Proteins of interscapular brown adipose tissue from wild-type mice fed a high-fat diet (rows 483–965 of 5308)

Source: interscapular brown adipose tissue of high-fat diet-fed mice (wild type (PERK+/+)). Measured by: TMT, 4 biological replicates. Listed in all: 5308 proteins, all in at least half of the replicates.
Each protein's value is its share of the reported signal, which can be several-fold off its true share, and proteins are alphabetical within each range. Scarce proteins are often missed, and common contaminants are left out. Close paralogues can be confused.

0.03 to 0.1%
* Abcb8
* Abcd1
* Abcd2
* Abhd15
* Abhd16a
* Acaa1b
* Acaca
* Acad11
* Acad8
* Acadm
* Acadsb
* Ace
* Acin1
* Acot11
* Acot2
* Acp6
* Acsf3
* Acss1
* Acss3
* Actb
* Actr10
* Adh5
* Afg1l
* Afg3l1
* Agk
* Agl
* Ago2
* Agpat2
* Agpat3
* Agps
* Ahcy
* Ahcyl2
* Aifm1
* Akap1
* Akap12
* Akr1b10
* Akt1
* Alb
* Aldh4a1
* Aldoa
* Ankrd17
* Anxa11
* Aox1
* Ap3b1
* Aplp2
* Arf6
* Arhgef12
* Arpc2
* Asl
* Atp13a1
* Atp1a1
* Atp5c1
* Atp5pb
* Atxn2
* Bsg
* Btf3l4
* Bzw1
* C1qbp
* C4b
* C9
* Ca1
* Cad
* Calu
* Cand1
* Canx
* Cap1
* Capza2
* Capzb
* Cct4
* Cct8
* Cd2ap
* Cdc37
* Cdh13
* Ces1c
* Cgnl1
* Chchd3
* Ckap4
* Ckb
* Clic1
* Clpb
* Clpx
* Cluh
* Clybl
* Col12a1
* Col4a2
* Comt
* Copb2
* Copg1
* Cops2
* Coq10a
* Coq3
* Coq6
* Coro7
* Cox7a1
* Csde1
* Cspg4
* Cstb
* Ctsd
* Cul3
* Cul4b
* Cul5
* Cyp27a1
* Cyp2d22
* Dab2
* Dag1
* Dap3
* Dars1
* Dctn4
* Ddt
* Ddx1
* Ddx17
* Ddx3y
* Dennd4c
* Dglucy
* Dhdh
* Dhodh
* Dhrs7
* Dhx9
* Dlg1
* Dlst
* Dnaja1
* Dnm2
* Dock7
* Dock9
* Dpep1
* Dpt
* Dpysl3
* Drg2
* Dync1li2
* Ecpas
* Ecsit
* Eef1b
* Efr3a
* Ehd3
* Eif2s1
* Eif2s2
* Eif3f
* Eif3i
* Eif3j1
* Eif3m
* Eif4a2
* Eif4g2
* Emc1
* Emc3
* Epb41
* Epb41l1
* Eppk1
* Eps15
* Erap1
* Erc1
* Esam
* Esyt2
* Etf1
* Exoc5
* Exoc7
* F13a1
* F2
* Fbl
* Fech
* Fga
* Fkbp4
* Flot1
* Flot2
* Fnta
* Fth1
* Fxr1
* G3bp2
* Galnt2
* Gart
* Gba1
* Gbp9
* Gdi1
* Gfpt1
* Gk
* Glrx3
* Glul
* Gna11
* Gnai1
* Gnb1
* Golga3
* Golgb1
* Got2
* Gps1
* Gpx1
* Grpel1
* Gsk3a
* Gspt2
* Gss
* Gstk1
* Gstm2
* Gtf2i
* Gvin1
* H1-0
* H2-Q10
* H6pd
* Hadh
* Hcls1
* Hdhd2
* Hibadh
* Hibch
* Hint2
* Hk1
* Hmgcs1
* Hmgn5
* Hnrnpc
* Hnrnpll
* Hnrnpr
* Hnrnpu
* Hp1bp3
* Hsd17b11
* Hsd17b12
* Hsdl2
* Hspa12b
* Hspa4l
* Htatip2
* Huwe1
* Hyou1
* Idh3g
* Igf2r
* Ighg1
* Ighm
* Ilf3
* Ilk
* Impa1
* Itga1
* Itga6
* Itga7
* Itih2
* Itih5
* Itpr1
* Kank2
* Khsrp
* Klc1
* Kpnb1
* Kyat3
* Lamb1
* Lancl2
* Lars1
* Lars2
* Lasp1
* Ldhb
* Letmd1
* Lipt1
* Lmnb2
* Lrrc47
* Lyn
* Macroh2a1
* Macroh2a2
* Maob
* Map1b
* Mapk1
* Mapk3
* Mapkapk2
* Mapt
* Matr3
* Mcam
* Me1
* Mipep
* Mlycd
* Mmut
* Mpp7
* Mrpl1
* Mrpl28
* Mrpl58
* Mrps22
* Mrps9
* Mtco2
* Mtnd4
* Mtor
* Myl12a
* Myl6
* Myo1d
* Nap1l1
* Napg
* Ndufa13
* Ndufa4
* Ndufa6
* Ndufb10
* Ndufb11
* Ndufb5
* Ndufs4
* Ndufs6
* Ndufv1
* Nedd4l
* Nln
* Nono
* Npc2
* Npepps
* Nploc4
* Npm1
* Npr3
* Nsun2
* Nudt12
* Nudt13
* Nudt21
* Numa1
* Nup98
* Ociad1
* Ogn
* Ogt
* Osbp
* Osbpl9
* Otub1
* P03987 – Ig gamma-3 chain C region
* P4hb
* Pa2g4
* Pacsin2
* Pafah1b1
* Pald1
* Palmd
* Park7
* Pcbp1
* Pcmt1
* Pcyox1
* Pde2a
* Pdhb
* Pdhx
* Pdia5
* Pdk4
* Pdlim1
* Pdlim5
* Pds5a
* Pex14
* Pfn1
* Pgam1
* Pgam2
* Picalm
* Pik3r4
* Pitpna
* Pitpnb
* Pitrm1
* Pkm
* Plcb3
* Plin5
* Pmpca
* Pmpcb
* Pnp
* Pnpla8
* Podn
* Poldip2
* Ppia
* Ppid
* Ppp1ca
* Ppp1r12a
* Ppp2cb
* Prkaa1
* Prkar2a
* Prrc1
* Psap
* Psma3
* Psma4
* Psmb5
* Psmc2
* Psmc3
* Psmc5
* Psmd1
* Psmd12
* Psmd14
* Psmd7
* Ptges2
* Ptgr2
* Ptpa
* Ptpn11
* Ptrh2
* Pxdn
* Pxn
* Qars1
* Qdpr
* Rab5c
* Rab7a
* Rab8a
* Rabgap1
* Ran
* Rap1a
* Rars1
* Rasip1
* Rdx
* Rheb
* Rhoa
* Rhot1
* Rmdn3
* Rnpep
* Rock2
* Rpl10
* Rpl12
* Rpl13a
* Rpl17
* Rpl5
* Rpl7
* Rpl9
* Rps11
* Rps13
* Rps3
* Rps3a
* Rps4x
* Rps6
* Rps7
* Rps8
* Rsu1
* Rtn4
* Rtn4ip1
* Ruvbl1
* Sae1
* Samm50
* Sec31a
* Sepsecs
* Septin11
* Septin9
* Serpina3k
* Serpinb6a
* Serpinf1
* Serping1
* Sf3b1
* Sfn
* Skic3
* Skt
* Slc25a5
* Slc27a1
* Slc27a2
* Slc36a2
* Slc4a1
* Slc4a7
* Slmap
* Snap23
* Sncg
* Snd1
* Sntb1
* Snx2
* Snx6
* Sod2
* Sorbs1
* Spag9
* Spta1
* Sptan1
* Srp72
* Srrt
* Ssb
* Stat3
* Svs3a
* Tacc1
* Tars2
* Tbrg4
* Tcp1
* Tfam
* Thrap3
* Tmed10
* Tmed4
* Tnks1bp1
* Tnpo2
* Tns2
* Tomm70
* Tppp
* Tpr
* Tpt1
* Trappc11
* Trappc8
* Trim25
* Trim28
* Trmt10c
* Tst
* Txnrd2
* Uba3
* Ubqln1
* Ucp1
* Ufl1
* Uggt1
* Ugp2
* Uqcrc2
* Uqcrfs1
* Uso1
* Usp15
* Usp47
* Vapb
* Vars1
* Vdac2
* Vim
* Vps13a
* Vps29
* Vps39
* Vps4b
* Vwa5a
* Washc2
* Yme1l1